C030006K11Rik UPF0598 protein C8orf82 homolog, Mus musculus

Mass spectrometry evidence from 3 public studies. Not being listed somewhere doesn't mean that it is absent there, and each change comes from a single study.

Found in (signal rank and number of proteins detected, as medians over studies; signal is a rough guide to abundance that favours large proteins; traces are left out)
* gonadal white adipocytes: no. 3900 of 7600 (1 study)
* microglia: no. 3200 of 5200 (1 study)
* Th17 cells: no. 4200 of 6000 (1 study)